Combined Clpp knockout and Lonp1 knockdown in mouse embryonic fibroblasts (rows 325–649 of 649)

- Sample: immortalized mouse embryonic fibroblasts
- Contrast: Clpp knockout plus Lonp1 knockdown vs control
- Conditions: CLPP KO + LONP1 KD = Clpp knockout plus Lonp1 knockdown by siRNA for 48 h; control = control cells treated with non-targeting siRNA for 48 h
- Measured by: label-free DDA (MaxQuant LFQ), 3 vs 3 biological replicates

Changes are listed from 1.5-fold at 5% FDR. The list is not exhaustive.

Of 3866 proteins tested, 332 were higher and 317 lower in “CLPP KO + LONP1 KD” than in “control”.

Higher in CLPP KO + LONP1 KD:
Symbol	Protein id	Description	Fold	Same direction in	q
Mthfd2	P18155	Bifunctional methylenetetrahydrofolate dehydrogenase/cyclohydrolase, mitochondrial	1.9x	3/3	0.0002
Mrpl47	Q8K2Y7	Large ribosomal subunit protein uL29m	1.9x	3/3	0.003
Lgals3	P16110	Galectin-3	1.9x	3/3	7e-06
Slc25a13	Q9QXX4	Electrogenic aspartate/glutamate antiporter SLC25A13, mitochondrial	1.9x	3/3	0.04
Top3b	Q9Z321	DNA topoisomerase 3-beta-1	1.9x	3/3	0.004
Eppk1	Q8R0W0	Epiplakin	1.9x	3/3	0.0001
Fmn1	Q05860	Formin-1	1.9x	3/3	0.03
Kank2	Q8BX02	KN motif and ankyrin repeat domain-containing protein 2	1.8x	3/3	0.0003
Fpgs	P48760	Folylpolyglutamate synthase, mitochondrial	1.8x	3/3	0.006
Qtrt1	Q9JMA2	Queuine tRNA-ribosyltransferase catalytic subunit 1	1.8x	3/3	0.004
Mrpl15	Q9CPR5	Large ribosomal subunit protein uL15m	1.8x	3/3	0.001
Mrps7	Q80X85	Small ribosomal subunit protein uS7m	1.8x	3/3	0.005
Acat1	Q8QZT1	Acetyl-CoA acetyltransferase, mitochondrial	1.8x	3/3	0.0003
Pdia5	Q921X9	Protein disulfide-isomerase A5	1.8x	3/3	0.0003
Dnm1	P39053	Dynamin-1	1.8x	3/3	0.0007
Gclm	O09172	Glutamate--cysteine ligase regulatory subunit	1.8x	3/3	6e-05
Dpp7	Q9ET22	Dipeptidyl peptidase 2	1.8x	3/3	0.005
Gpx4	O70325	Phospholipid hydroperoxide glutathione peroxidase GPX4	1.8x	3/3	0.002
Cltb	Q6IRU5	Clathrin light chain B	1.8x	3/3	0.002
Dctd	Q8K2D6	Deoxycytidylate deaminase	1.8x	3/3	0.003
Hspd1	P63038	60 kDa heat shock protein, mitochondrial	1.8x	3/3	0.002
Acyp1	P56376	Acylphosphatase-1	1.8x	2/2	0.03
Capg	P24452	Macrophage-capping protein	1.8x	3/3	0.0002
Rigi	Q6Q899	Antiviral innate immune response receptor RIG-I	1.8x	3/3	0.001
Sod1	P08228	Superoxide dismutase [Cu-Zn]	1.8x	3/3	0.0006
Bag3	Q9JLV1	BAG family molecular chaperone regulator 3	1.8x	3/3	0.0001
Nnt	Q61941	NAD(P) transhydrogenase, mitochondrial	1.8x	3/3	0.04
Cpox	P36552	Oxygen-dependent coproporphyrinogen-III oxidase, mitochondrial	1.8x	3/3	0.0002
Dap3	Q9ER88	Small ribosomal subunit protein mS29	1.8x	3/3	0.004
Ptpa	P58389	Serine/threonine-protein phosphatase 2A activator	1.8x	3/3	0.001
Mrps30	Q9D0G0	Large ribosomal subunit protein mL65	1.8x	3/3	0.005
Naxd	Q9CZ42	ATP-dependent (S)-NAD(P)H-hydrate dehydratase	1.7x	3/3	0.005
Cox5a	P12787	Cytochrome c oxidase subunit 5A, mitochondrial	1.7x	3/3	0.006
Lrpprc	Q6PB66	Leucine-rich PPR motif-containing protein, mitochondrial	1.7x	3/3	0.0009
Hk2	O08528	Hexokinase-2	1.7x	3/3	0.0002
Pklr	P53657	Pyruvate kinase PKLR	1.7x	3/3	0.002
Qtrt2	B8ZXI1	Queuine tRNA-ribosyltransferase accessory subunit 2	1.7x	3/3	0.03
Nexn	Q7TPW1	Nexilin	1.7x	3/3	0.003
Smc6	Q924W5	Structural maintenance of chromosomes protein 6	1.7x	3/3	0.03
Rad23a	P54726	UV excision repair protein RAD23 homolog A	1.7x	3/3	0.002
Tars2	Q3UQ84	Threonine--tRNA ligase, mitochondrial	1.7x	3/3	0.005
Ddi2	A2ADY9	Protein DDI1 homolog 2	1.7x	3/3	0.004
Cd9	P40240	CD9 antigen	1.7x	3/3	0.003
Cpt2	P52825	Carnitine O-palmitoyltransferase 2, mitochondrial	1.7x	3/3	0.006
Rfc1	P35601	Replication factor C subunit 1	1.7x	3/3	0.006
Gale	Q8R059	UDP-glucose 4-epimerase	1.7x	3/3	0.006
Cyb5r1	Q9DB73	NADH-cytochrome b5 reductase 1	1.7x	3/3	0.003
Cd109	Q8R422	CD109 antigen	1.7x	3/3	0.006
Plpbp	Q9Z2Y8	Pyridoxal phosphate homeostasis protein	1.7x	3/3	0.0007
Cxadr	P97792	Coxsackievirus and adenovirus receptor homolog	1.7x	3/3	0.001
Mrps24	Q9CQV5	Small ribosomal subunit protein uS3m	1.7x	3/3	0.05
Chchd2	Q9D1L0	Coiled-coil-helix-coiled-coil-helix domain-containing protein 2	1.7x	3/3	0.003
Mrps28	Q9CY16	Small ribosomal subunit protein bS1m	1.7x	3/3	0.008
Klc2	O88448	Kinesin light chain 2	1.6x	3/3	0.003
Hs1bp3	Q3TC93	HCLS1-binding protein 3	1.6x	3/3	0.04
Tor3a	Q9ER38	Torsin-3A	1.6x	3/3	0.02
Rab8b	P61028	Ras-related protein Rab-8B	1.6x	2/2	0.02
rp9	P97762	Retinitis pigmentosa 9 protein homolog	1.6x	3/3	0.02
Parp2	O88554	Poly [ADP-ribose] polymerase 2	1.6x	3/3	0.02
Adar	Q99MU3	Double-stranded RNA-specific adenosine deaminase	1.6x	3/3	0.006
Ptcd3	Q14C51	Small ribosomal subunit protein mS39	1.6x	3/3	0.01
Vcam1	P29533	Vascular cell adhesion protein 1	1.6x	3/3	0.008
Mrps34	Q9JIK9	Small ribosomal subunit protein mS34	1.6x	3/3	0.02
Ahcyl2	Q68FL4	Putative adenosylhomocysteinase 3	1.6x	3/3	0.01
Glb1	P23780	Beta-galactosidase	1.6x	3/3	0.001
Mrpl33	Q9CQP0	Large ribosomal subunit protein bL33m	1.6x	3/3	0.01
Me1	P06801	NADP-dependent malic enzyme	1.6x	3/3	0.0002
S100a10	P08207	Protein S100-A10	1.6x	3/3	0.0003
Trmt11	Q9CWH5	tRNA (guanine(10)-N(2))-methyltransferase TRMT11	1.6x	3/3	0.04
Selenof	Q9ERR7	Selenoprotein F	1.6x	3/3	0.04
Tia1	P52912	Cytotoxic granule associated RNA binding protein TIA1	1.6x	3/3	0.01
Txnrd1	Q9JMH6	Thioredoxin reductase 1, cytoplasmic	1.6x	3/3	0.0002
Thyn1	Q91YJ3	Thymocyte nuclear protein 1	1.6x	3/3	0.008
Gigyf1	Q99MR1	GRB10-interacting GYF protein 1	1.6x	3/3	0.01
Trmt1l	A2RSY6	tRNA (guanine(27)-N(2))-dimethyltransferase	1.6x	3/3	0.02
Dcp1a	Q91YD3	mRNA-decapping enzyme 1A	1.6x	3/3	0.03
Anxa4	P97429	Annexin A4	1.6x	3/3	0.0002
Pdhb	Q9D051	Pyruvate dehydrogenase E1 component subunit beta, mitochondrial	1.6x	3/3	0.003
Pdlim1	O70400	PDZ and LIM domain protein 1	1.6x	3/3	0.0001
Idh3g	P70404	Isocitrate dehydrogenase [NAD] subunit gamma 1, mitochondrial	1.6x	3/3	0.005
Glyr1	Q922P9	Cytokine-like nuclear factor N-PAC	1.6x	3/3	0.002
Acaa1a/Acaa1b	Q921H8	3-ketoacyl-CoA thiolase A, peroxisomal	1.6x	3/3	0.009
Rab11fip5	Q8R361	Rab11 family-interacting protein 5	1.5x	3/3	0.03
Hspa9	P38647	Stress-70 protein, mitochondrial	1.5x	3/3	0.005
Acadm	P45952	Medium-chain specific acyl-CoA dehydrogenase, mitochondrial	1.5x	3/3	0.04
Ifitm3	Q9CQW9	Interferon-induced transmembrane protein 3	1.5x	3/3	0.01
Tecr	Q9CY27	Very-long-chain enoyl-CoA reductase	1.5x	3/3	0.02
Nt5c3a	Q9D020	Cytosolic 5'-nucleotidase 3A	1.5x	3/3	0.005
Mycbp	Q9EQS3	c-Myc-binding protein	1.5x	3/3	0.03
Ogdh	Q60597	2-oxoglutarate dehydrogenase complex component E1	1.5x	3/3	0.005
Ppm1f	Q8CGA0	Protein phosphatase 1F	1.5x	3/3	0.004
Armh3	Q6PD19	Armadillo-like helical domain-containing protein 3	1.5x	3/3	0.01
Lmna	P48678	Prelamin-A/C	1.5x	3/3	4e-05
Pck2	Q8BH04	Phosphoenolpyruvate carboxykinase [GTP], mitochondrial	1.5x	3/3	0.003
Cavin2	Q63918	Caveolae-associated protein 2	1.5x	3/3	0.0002
Qrich1	Q3UA37	Transcriptional regulator QRICH1	1.5x	3/3	0.005
Atp5po	Q9DB20	ATP synthase peripheral stalk subunit OSCP, mitochondrial	1.5x	3/3	0.03
Stoml2	Q99JB2	Stomatin-like protein 2, mitochondrial	1.5x	3/3	0.03
Pnpt1	Q8K1R3	Polyribonucleotide nucleotidyltransferase 1, mitochondrial	1.5x	3/3	0.006
Nfkb1	P25799	Nuclear factor NF-kappa-B p105 subunit	1.5x	3/3	0.005
Serpinb6	Q60854	Serpin B6	1.5x	3/3	0.0002
Fam111a	Q9D2L9	Serine protease FAM111A	1.5x	3/3	0.01
Gphn	Q8BUV3	Gephyrin	1.5x	3/3	0.006

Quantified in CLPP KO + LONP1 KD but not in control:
Gene name	Accession	Protein name	Replicates detected
Tst	P52196	Thiosulfate sulfurtransferase	3/3
Tor1a	Q9ER39	Torsin-1A	3/3
Slc12a7	Q9WVL3	Solute carrier family 12 member 7	3/3
Pcca	Q91ZA3	Propionyl-CoA carboxylase alpha chain, mitochondrial	3/3
Scfd2	Q8BTY8	Sec1 family domain-containing protein 2	3/3
Med8	Q9D7W5	Mediator of RNA polymerase II transcription subunit 8	3/3
Xpnpep3	B7ZMP1	Xaa-Pro aminopeptidase 3	3/3
Acad8	Q9D7B6	Isobutyryl-CoA dehydrogenase, mitochondrial	3/3
Mcm3ap	Q9WUU9	Germinal-center associated nuclear protein	3/3
Llgl2	Q3TJ91	LLGL scribble cell polarity complex component 2	3/3
Atg4b	Q8BGE6	Cysteine protease ATG4B	3/3
Ten1	Q9D7K2	CST complex subunit TEN1	3/3
Nit1	Q8VDK1	Deaminated glutathione amidase	3/3
Fn3krp	Q8K274	Ketosamine-3-kinase	3/3
Mtmr12	Q80TA6	Myotubularin-related protein 12	3/3
Pdss2	Q33DR3	All trans-polyprenyl-diphosphate synthase PDSS2	3/3
Atp5mk	Q78IK2	ATP synthase F(0) complex subunit k, mitochondrial	3/3
Dhx33	Q80VY9	ATP-dependent RNA helicase DHX33	3/3
Uqcc1	Q9CWU6	Ubiquinol-cytochrome c reductase complex assembly factor 1	3/3
Apoo	Q9DCZ4	MICOS complex subunit Mic26	3/3
Rtkn	Q8C6B2	Rhotekin	3/3
Cryz	P47199	Quinone oxidoreductase	3/3
Mcat	Q8R3F5	Malonyl-CoA-acyl carrier protein transacylase, mitochondrial	3/3
Q8VCE4	Q8VCE4	Uncharacterized protein C9orf40 homolog	3/3
Osbpl3	Q9DBS9	Oxysterol-binding protein-related protein 3	3/3
Bud13	Q8R149	BUD13 homolog	3/3
Tinf2	Q9QXG9	TERF1-interacting nuclear factor 2	3/3
Tmed1	Q3V009	Transmembrane emp24 domain-containing protein 1	3/3
Coasy	Q9DBL7	Bifunctional coenzyme A synthase	3/3
Rpusd4	Q9CWX4	Pseudouridylate synthase RPUSD4, mitochondrial	3/3
Bcap29	Q61334	B-cell receptor-associated protein 29	3/3
Mrrf	Q9D6S7	Ribosome-recycling factor, mitochondrial	3/3
Txnrd2	Q9JLT4	Thioredoxin reductase 2, mitochondrial	3/3
Echdc2	Q3TLP5	Enoyl-CoA hydratase domain-containing protein 2, mitochondrial	3/3
Git1	Q68FF6	ARF GTPase-activating protein GIT1	3/3
Coq9	Q8K1Z0	Ubiquinone biosynthesis protein COQ9, mitochondrial	3/3
Ptgr3	Q8BGC4	Prostaglandin reductase-3	3/3
Dok1	P97465	Docking protein 1	3/3
Clasrp	Q8CFC7	CLK4-associating serine/arginine rich protein	3/3
Gstz1	Q9WVL0	Maleylacetoacetate isomerase	3/3
Eya3	P97480	Protein phosphatase EYA3	3/3
Ulk3	Q3U3Q1	Serine/threonine-protein kinase ULK3	3/3
Clk3	O35492	Dual specificity protein kinase CLK3	3/3
Ap3s1	Q9DCR2	AP-3 complex subunit sigma-1	3/3
Prkd2	Q8BZ03	Serine/threonine-protein kinase D2	3/3
Pnisr	A2AJT4	Arginine/serine-rich protein PNISR	3/3
Ddx55	Q6ZPL9	ATP-dependent RNA helicase DDX55	3/3
Mocs1	Q5RKZ7	Molybdenum cofactor biosynthesis protein 1	3/3
Asap1	Q9QWY8	Arf-GAP with SH3 domain, ANK repeat and PH domain-containing protein 1	3/3
Hmg20b	Q9Z104	SWI/SNF-related matrix-associated actin-dependent regulator of chromatin subfamily E member 1-related	3/3
Polr3f	Q921X6	DNA-directed RNA polymerase III subunit RPC6	3/3
Mpdz	Q8VBX6	Multiple PDZ domain protein	3/3
Wwp2	Q9DBH0	NEDD4-like E3 ubiquitin-protein ligase WWP2	3/3
Ppfia2	Q8BSS9	Liprin-alpha-2	3/3
Tle3	Q08122	Transducin-like enhancer protein 3	3/3
Ube2f	Q9CY34	NEDD8-conjugating enzyme UBE2F	3/3
Cept1	Q8BGS7	Choline/ethanolaminephosphotransferase 1	3/3
Osbpl2	Q8BX94	Oxysterol-binding protein-related protein 2	3/3
Bckdha	P50136	2-oxoisovalerate dehydrogenase subunit alpha, mitochondrial	3/3
Mrpl20	Q9CQL4	Large ribosomal subunit protein bL20m	3/3
Arhgef5	E9Q7D5	Rho guanine nucleotide exchange factor 5	3/3
Coq3	Q8BMS4	Ubiquinone biosynthesis O-methyltransferase, mitochondrial	3/3
Sumf1	Q8R0F3	Formylglycine-generating enzyme	3/3
Ints12	Q9D168	Integrator complex subunit 12	3/3
Parp4	E9PYK3	Protein mono-ADP-ribosyltransferase PARP4	3/3
Aff4	Q9ESC8	AF4/FMR2 family member 4	3/3
Drosha	Q5HZJ0	Ribonuclease 3	3/3

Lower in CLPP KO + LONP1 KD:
Gene	Protein id	Protein	Fold	Same direction in	q
Psmg4	P0C7N9	Proteasome assembly chaperone 4	1.7x	3/3	0.01
Cbr1	P48758	Carbonyl reductase [NADPH] 1	1.7x	3/3	0.001
Setd7	Q8VHL1	Histone-lysine N-methyltransferase SETD7	1.7x	3/3	0.001
Cd44	P15379	CD44 antigen	1.7x	3/3	0.005
Itgav	P43406	Integrin alpha-V	1.7x	3/3	0.005
Pdlim4	P70271	PDZ and LIM domain protein 4	1.7x	3/3	0.01
Arpc1a	Q9R0Q6	Actin-related protein 2/3 complex subunit 1A	1.7x	3/3	0.007
Picalm	Q7M6Y3	Phosphatidylinositol-binding clathrin assembly protein	1.6x	3/3	0.004
Hspg2	Q05793	Basement membrane-specific heparan sulfate proteoglycan core protein	1.6x	3/3	0.002
Tbl2	Q9R099	Transducin beta-like protein 2	1.6x	3/3	0.02
Ugp2	Q91ZJ5	UTP--glucose-1-phosphate uridylyltransferase	1.6x	3/3	0.0002
Purb	O35295	Transcriptional regulator protein Pur-beta	1.6x	3/3	0.008
Pex19	Q8VCI5	Peroxisomal biogenesis factor 19	1.6x	2/2	0.03
Txndc5	Q91W90	Thioredoxin domain-containing protein 5	1.6x	3/3	9e-05
Creld2	Q9CYA0	Protein disulfide isomerase Creld2	1.6x	3/3	0.01
Smyd2	Q8R5A0	N-lysine methyltransferase SMYD2	1.6x	3/3	0.004
Acat2	Q8CAY6	Acetyl-CoA acetyltransferase, cytosolic	1.6x	3/3	0.0005
Parva	Q9EPC1	Alpha-parvin	1.6x	3/3	0.0003
Ndufs5	Q99LY9	NADH dehydrogenase [ubiquinone] iron-sulfur protein 5	1.6x	3/3	0.03
Crip2	Q9DCT8	Cysteine-rich protein 2	1.6x	3/3	0.004
Cdk2	P97377	Cyclin-dependent kinase 2	1.6x	3/3	0.0008
Epm2aip1	Q8VEH5	EPM2A-interacting protein 1	1.6x	3/3	0.009
Trio	Q0KL02	Triple functional domain protein	1.6x	3/3	0.003
Gnl3l	Q6PGG6	Guanine nucleotide-binding protein-like 3-like protein	1.6x	3/3	0.007
Ap2a2	P17427	AP-2 complex subunit alpha-2	1.6x	3/3	0.0005
P4ha1	Q60715	Prolyl 4-hydroxylase subunit alpha-1	1.6x	3/3	0.0001
Cox6a1	P43024	Cytochrome c oxidase subunit 6A1, mitochondrial	1.6x	3/3	0.009
Tsg101	Q61187	Tumor susceptibility gene 101 protein	1.6x	3/3	0.003
Aldh7a1	Q9DBF1	Alpha-aminoadipic semialdehyde dehydrogenase	1.6x	3/3	0.006
Slc38a1	Q8K2P7	Sodium-coupled neutral amino acid symporter 1	1.6x	2/2	0.03
Dbn1	Q9QXS6	Drebrin	1.6x	3/3	0.002
Ank2	Q8C8R3	Ankyrin-2	1.6x	3/3	0.03
Ddx6	P54823	Probable ATP-dependent RNA helicase DDX6	1.6x	3/3	0.0002
Filip1l	Q6P6L0	Filamin A-interacting protein 1-like	1.6x	3/3	0.003
Ssr1	Q9CY50	Translocon-associated protein subunit alpha	1.6x	3/3	0.02
Ddx39b	Q9Z1N5	Spliceosome RNA helicase Ddx39b	1.6x	3/3	0.0003
Plod2	Q9R0B9	Procollagen-lysine,2-oxoglutarate 5-dioxygenase 2	1.6x	3/3	0.008
Atxn2l	Q7TQH0	Ataxin-2-like protein	1.6x	3/3	0.0003
Stk3	Q9JI10	Serine/threonine-protein kinase 3	1.6x	3/3	0.001
Anxa6	P14824	Annexin A6	1.6x	3/3	6e-05
Serpinh1	P19324	Serpin H1	1.6x	3/3	0.0001
Wdr7	Q920I9	WD repeat-containing protein 7	1.6x	2/2	0.04
P3h4	Q8K2B0	Endoplasmic reticulum protein SC65	1.6x	3/3	0.04
P3h1	Q3V1T4	Prolyl 3-hydroxylase 1	1.6x	3/3	0.002
Chtop	Q9CY57	Chromatin target of PRMT1 protein	1.5x	3/3	0.01
Adsl	P54822	Adenylosuccinate lyase	1.5x	3/3	0.0002
Dck	P43346	Deoxycytidine kinase	1.5x	3/3	0.004
Tmed5	Q9CXE7	Transmembrane emp24 domain-containing protein 5	1.5x	3/3	0.02
Vapa	Q9WV55	Vesicle-associated membrane protein-associated protein A	1.5x	3/3	0.0008
Tjp1	P39447	Tight junction protein 1	1.5x	3/3	0.0005
Rcn1	Q05186	Reticulocalbin-1	1.5x	3/3	0.004
Fam91a1	Q3UVG3	Protein FAM91A1	1.5x	3/3	0.002
Cops8	Q8VBV7	COP9 signalosome complex subunit 8	1.5x	3/3	0.02
Llph	Q9D945	Protein LLP homolog	1.5x	3/3	0.01
Washc5	Q8C2E7	WASH complex subunit 5	1.5x	3/3	0.005
Prmt3	Q922H1	Protein arginine N-methyltransferase 3	1.5x	3/3	0.02
Rnaset2b/Rnaset2a	C0HKG6	Ribonuclease T2-B	1.5x	2/2	0.03
Cdh2	P15116	Cadherin-2	1.5x	2/2	0.02
Mcmbp	Q8R3C0	Mini-chromosome maintenance complex-binding protein	1.5x	3/3	0.006

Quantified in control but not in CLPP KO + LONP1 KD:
Gene name	Accession	Protein name	Replicates detected
Arl8a	Q8VEH3	ADP-ribosylation factor-like protein 8A	3/3
Atp7a	Q64430	Copper-transporting ATPase 1	3/3
Dph6	Q9CQ28	Diphthine--ammonia ligase	3/3
Ptgis	O35074	Prostacyclin synthase	3/3
Pbx1	P41778	Pre-B-cell leukemia transcription factor 1	3/3
Med28	Q920D3	Mediator of RNA polymerase II transcription subunit 28	3/3
Prune2	Q52KR3	Protein prune homolog 2	3/3
DSCC1	Q14AI0	Sister chromatid cohesion protein DCC1	3/3
Sdf4	Q61112	45 kDa calcium-binding protein	3/3
Fbxw8	Q8BIA4	F-box/WD repeat-containing protein 8	3/3
Tonsl	Q6NZL6	Tonsoku-like protein	3/3
Diablo	Q9JIQ3	Diablo IAP-binding mitochondrial protein	3/3
Tmem106b	Q80X71	Transmembrane protein 106B	3/3
Plaat3	Q8R3U1	Phospholipase A and acyltransferase 3	3/3
Rps19bp1	Q8C6B9	Active regulator of SIRT1	3/3
Ado	Q6PDY2	2-aminoethanethiol dioxygenase	3/3
Gsdmd	Q9D8T2	Gasdermin-D	3/3
Ube4a	E9Q735	Ubiquitin conjugation factor E4 A	3/3
Abcb7	Q61102	Iron-sulfur clusters transporter ABCB7, mitochondrial	3/3
Pard3	Q99NH2	Partitioning defective 3 homolog	3/3
Lrrc58	Q3UGP9	Leucine-rich repeat-containing protein 58	3/3
Rpp38	Q80UU2	Ribonuclease P protein subunit p38	3/3
Cd34	Q64314	Hematopoietic progenitor cell antigen CD34	3/3
Sc5d	O88822	Lathosterol oxidase	3/3
Mrps18c	Q8R2L5	Small ribosomal subunit protein bS18m	3/3
Usp34	Q6ZQ93	Ubiquitin carboxyl-terminal hydrolase 34	3/3
Rgs10	Q9CQE5	Regulator of G-protein signaling 10	3/3
Tubgcp4	Q9D4F8	Gamma-tubulin complex component 4	3/3
Sh3pxd2a	O89032	SH3 and PX domain-containing protein 2A	3/3
Tbc1d10a	P58802	TBC1 domain family member 10A	3/3
Obsl1	D3YYU8	Obscurin-like protein 1	3/3
Uimc1	Q5U5Q9	BRCA1-A complex subunit RAP80	3/3
Vps37c	Q8R105	Vacuolar protein sorting-associated protein 37C	3/3
Slc7a6os	Q7TPE5	Probable RNA polymerase II nuclear localization protein SLC7A6OS	3/3
Tbc1d9b	Q5SVR0	TBC1 domain family member 9B	3/3
Ccz1	Q8C1Y8	Vacuolar fusion protein CCZ1 homolog	3/3
Bcr	Q6PAJ1	Breakpoint cluster region protein	3/3
Polr1h	Q791N7	DNA-directed RNA polymerase I subunit RPA12	3/3
Rab4b	Q91ZR1	Ras-related protein Rab-4B	3/3
Rps6ka1	P18653	Ribosomal protein S6 kinase alpha-1	3/3
Akt2	Q60823	RAC-beta serine/threonine-protein kinase	3/3
Gdpd1	Q9CRY7	Lysophospholipase D GDPD1	3/3
Ccdc32	Q8BS39	Coiled-coil domain-containing protein 32	3/3
Fmnl1	Q9JL26	Formin-like protein 1	3/3
Lrrc20	Q8CI70	Leucine-rich repeat-containing protein 20	3/3
Erlec1	Q8VEH8	Endoplasmic reticulum lectin 1	3/3
Q9D937	Q9D937	Uncharacterized protein C11orf98 homolog	3/3
Fam118a	Q91YN1	Protein FAM118A	3/3
Tfeb	Q9R210	Transcription factor EB	3/3
Sp2	Q9D2H6	Transcription factor Sp2	3/3
Plekhf1	Q3TB82	Pleckstrin homology domain-containing family F member 1	3/3
Pdcl	Q9DBX2	Phosducin-like protein	3/3
Myo1d	Q5SYD0	Unconventional myosin-Id	3/3
Afg3l2	Q8JZQ2	Mitochondrial inner membrane m-AAA protease component AFG3L2	3/3
Senp1	P59110	Sentrin-specific protease 1	3/3
Rnf126	Q91YL2	E3 ubiquitin-protein ligase RNF126	3/3
Jak1	P52332	Tyrosine-protein kinase JAK1	3/3
Tgfbr2	Q62312	TGF-beta receptor type-2	3/3
Ints8	Q80V86	Integrator complex subunit 8	3/3
Fbxo21	Q8VDH1	F-box only protein 21	3/3
Grem1/Grem2	O70326	Gremlin-1	3/3
Sec14l2	Q99J08	SEC14-like protein 2	3/3
Phaf1	Q922R1	Phagosome assembly factor 1	3/3
Piezo1	E2JF22	Piezo-type mechanosensitive ion channel component 1	3/3
Bud23	Q9CY21	18S rRNA (guanine-N(7))-methyltransferase	3/3
Smg1	Q8BKX6	Serine/threonine-protein kinase SMG1	3/3
Ints15	Q8BGA7	Integrator complex subunit 15	3/3
Rilpl1	Q9JJC6	RILP-like protein 1	3/3
Amfr	Q9R049	E3 ubiquitin-protein ligase AMFR	3/3
Slmap	Q3URD3	Sarcolemmal membrane-associated protein	3/3
Prcp	Q7TMR0	Lysosomal Pro-X carboxypeptidase	3/3
Msln	Q61468	Mesothelin	3/3
Gtse1	Q8R080	G2 and S phase-expressed protein 1	3/3
Mfn2	Q80U63	Mitofusin-2	3/3
Ndufa7	Q9Z1P6	NADH dehydrogenase [ubiquinone] 1 alpha subcomplex subunit 7	3/3
Optn	Q8K3K8	Optineurin	3/3
Trappc1	Q5NCF2	Trafficking protein particle complex subunit 1	3/3
Exoc6	Q8R313	Exocyst complex component 6	3/3
Mex3d/Mex3b/Mex3c	Q3UE17	RNA-binding protein MEX3D	3/3
Zdhhc5	Q8VDZ4	Palmitoyltransferase ZDHHC5	3/3
Fam234a	Q8C0Z1	Protein FAM234A	3/3
Adprs	Q8CG72	ADP-ribosylhydrolase ARH3	3/3
Parg	O88622	Poly(ADP-ribose) glycohydrolase	3/3
Wdr59	Q8C0M0	GATOR2 complex protein WDR59	3/3
Daglb	Q91WC9	Diacylglycerol lipase-beta	3/3
Bltp3b	A2RSJ4	Bridge-like lipid transfer protein family member 3B	3/3
Tmem87a	Q8BXN9	Transmembrane protein 87A	3/3
Alg11	Q3TZM9	GDP-Man:Man(3)GlcNAc(2)-PP-Dol alpha-1,2-mannosyltransferase	3/3
Snx24	Q9CRB0	Sorting nexin-24	3/3
Pggt1b	Q8BUY9	Geranylgeranyl transferase type-1 subunit beta	3/3
Ntan1	Q64311	Protein N-terminal asparagine amidohydrolase	3/3
Kyat3	Q71RI9	Kynurenine--oxoglutarate transaminase 3	3/3
Vipas39	Q8BGQ1	Spermatogenesis-defective protein 39 homolog	3/3
Syde1	Q9DBZ9	Rho GTPase-activating protein SYDE1	3/3
Znf609	Q8BZ47	Zinc finger protein 609	3/3
Mib1	Q80SY4	E3 ubiquitin-protein ligase MIB1	3/3